# TEC – Tyrosine-protein kinase Tec in Homo sapiens

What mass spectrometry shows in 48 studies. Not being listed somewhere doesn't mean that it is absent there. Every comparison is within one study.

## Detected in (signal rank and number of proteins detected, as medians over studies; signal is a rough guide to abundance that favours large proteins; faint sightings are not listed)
  Ewing sarcoma cells | #940 of 7300 (1 study)
  decidua | #500 of 1900 (1 study)
  blastocyst | #1100 of 5800 (1 study)
  platelets | #1500 of 3500 (3 studies, 1200 to 1700)
  TEX cells | #2300 of 6800 (1 study)
  blood platelets | #1700 of 2600 (2 studies, 1300 to 2100)
  KBM-7 cells | #2900 of 7500 (1 study)
  iPSC-derived macrophages | #4000 of 9100 (1 study)
  MM.1S cells | #3900 of 8300 (1 study)
  peripheral blood mononuclear cells | #3600 of 6300 (1 study)
  renal proximal tubular epithelial cells (Homo sapiens with BK polyomavirus) | #3800 of 6400 (1 study)
  renal proximal tubular epithelial cells | #3800 of 6400 (1 study)
  OCI-Ly1 cells | #4500 of 7900 (1 study)
  trophectoderm-like cells | #4800 of 8600 (1 study)
  leukemic stem/progenitor cells | #4700 of 7800 (1 study)
  NALM-6 cells | #4900 of 8100 (1 study)
  mobilized peripheral blood CD34+ cells | #5100 of 8300 (1 study)
  K562 cells | #5000 of 7700 (7 studies, 3600 to 5500)
  MEG-01 cells | #4900 of 7300 (2 studies)
  MV4-11 cells | #5200 of 8100 (2 studies, 4400 to 6000)
  1321N1 cells | #6100 of 11000 (1 study)
  HCT116 cells | #6300 of 11000 (1 study)
  MDA-MB-231 cells | #6000 of 9400 (1 study)
  HEK293 cells | #6200 of 9000 (4 studies, 5400 to 7300)
  Huh7 cells | #6900 of 11000 (1 study)
  SK-MEL-28 cells | #7400 of 11000 (1 study)

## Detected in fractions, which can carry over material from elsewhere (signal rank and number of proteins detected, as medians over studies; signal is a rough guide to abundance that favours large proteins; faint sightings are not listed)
  cerebrospinal fluid, bead-enriched fraction | #290 of 1300 (1 study)

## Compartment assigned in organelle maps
  cytosol | NCI-H2009 cells

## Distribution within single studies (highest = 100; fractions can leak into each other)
  HCC1954 cells 100, HCC1937 cells 73, MCF7 cells 71, BT-549 cells 68, down to HCC1187 cells 46
  CAL-51 cells 100, HCC1419 cells 96, BT-20 cells 89, HCC1143 cells 77, down to SUM149PT cells 50
  NALL-1 cells 100, 697 cells 81, KOPN-8 cells 74, MHH-CALL-2 cells 57, down to Jurkat cells 8

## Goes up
  TGS1 knockdown vs control shRNA — human acute myeloid leukaemia cells — 1.9× (n=3)
  term vs second trimester gestation — extracellular vesicles isolated from human amniotic fluid — 3.2× (n=6)
  EBV infection (4 days) vs uninfected — primary B cells isolated from human peripheral blood and cultured — 1.7× (n=3)
  EBV infection (7 days) vs uninfected — primary B cells isolated from human peripheral blood and cultured — 2.9× (n=3)
  EBV infection (14 days) vs uninfected — primary B cells isolated from human peripheral blood and cultured — 3.2× (n=3)
  EBV infection (28 days) vs uninfected — primary B cells isolated from human peripheral blood and cultured — 4.1× (n=3)
  replicative senescent vs proliferative, both ATP-supplemented — NP-40-insoluble fraction of human IMR90 lung fibroblasts — quantified only in Senescent ATP (n=4)

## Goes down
  day 7 of neuronal induction vs undifferentiated iPSCs — human iPSC-derived cells carrying doxycycline-inducible NGN2, cultured feeder-free — quantified only in iPSC (n=3)
  day 14 of neuronal induction vs undifferentiated iPSCs — human iPSC-derived cells carrying doxycycline-inducible NGN2, cultured feeder-free — quantified only in iPSC (n=3)
  squamous cell carcinoma vs adenocarcinoma — early-stage non-small cell lung cancer tumours — 1.3× (n=32)
  E14 (1 µM, 18 h) vs DMSO — human MM.1S multiple myeloma cells — 1.9× (n=4)
  100 nM crenolanib vs DMSO control — extracellular vesicles secreted by human MOLM-14 acute myeloid leukemia cells — 2.3× (n=3)
  10 nM crenolanib plus 50 nM HPI-1 vs DMSO control — extracellular vesicles secreted by human MOLM-14 acute myeloid leukemia cells — 1.9× (n=3)

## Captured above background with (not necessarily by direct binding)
  XO44 probe vs no probe — XO44 probe pull-downs from human MV4-11 cells — quantified only in Probe only (n=2)

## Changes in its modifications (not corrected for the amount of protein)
  S152 phosphorylation (P42680): 30 min anti-IgM stimulation vs unstimulated, both with DMSO solvent — human BL-2 Burkitt lymphoma cells — 3.2× higher (n=2)
  S308 phosphorylation (P42680): 4 days vs 0 min of differentiation — human pluripotent stem cells differentiating into cerebral organoids — 5.1× lower (n=4)
  S308 phosphorylation (P42680): 8 days vs 0 min of differentiation — human pluripotent stem cells differentiating into cerebral organoids — 3.4× lower (n=4)
  S523 phosphorylation (P42680): CRP-XL (10 µg/ml, 5 min) vs resting — washed blood platelets from healthy adult volunteers — 1.7× higher (n=5)
  Y228 phosphotyrosine (P42680): CRP-XL (10 µg/ml, 5 min) vs resting — washed blood platelets from healthy adult volunteers — 2.3× higher (n=5)
  Y228 phosphotyrosine (pY-IP enriched phosphorylation) (P42680): 100 nM midostaurin vs vehicle — human MV4-11 leukemia cells — 2.8× lower (n=2)
  Y228 phosphotyrosine (pY-IP enriched phosphorylation) (P42680): 10000 nM midostaurin vs vehicle — human MV4-11 leukemia cells — 3.1× lower (n=2)
  Y513 phosphorylation (P42680): CRP-XL (10 µg/ml, 5 min) vs resting — washed blood platelets from healthy adult volunteers — 1.5× higher (n=5)
  Y519 phosphorylation (P42680): 30 min anti-IgM stimulation vs unstimulated, both with DMSO solvent — human BL-2 Burkitt lymphoma cells — 2.4× higher (n=2)
  Y519 phosphotyrosine (P42680): CRP-XL (10 µg/ml, 5 min) vs resting — washed blood platelets from healthy adult volunteers — 1.5× higher (n=5)
  Y519 tyrosine phosphorylation (P42680): CSK inhibitor (15 min) vs DMSO — human DOHH2 B-cell lymphoma cells — 4.4× higher (n=3)
  Y519 tyrosine phosphorylation (P42680): CSK inhibitor (120 min) vs DMSO — human DOHH2 B-cell lymphoma cells — 1.6× lower (n=3)
  Y519 tyrosine phosphorylation (P42680): CSK inhibitor (15 min) vs DMSO — human HBL1 B-cell lymphoma cells — 3.1× higher (n=3)
  Y519 phosphotyrosine (pY-IP enriched phosphorylation) (P42680): 10000 nM midostaurin vs vehicle — human MV4-11 leukemia cells — 3.3× lower (n=2)
  Y519 tyrosine phosphorylation (P42680): 3-IB-PP1 (120 min) vs DMSO — human TMD8 B-cell lymphoma cells expressing analog-sensitive CSK-T266G — 2.1× higher (n=2)
  Y519 tyrosine phosphorylation (P42680): CSK inhibitor (15 min) vs DMSO — human TMD8 B-cell lymphoma cells — 2.7× higher (n=3)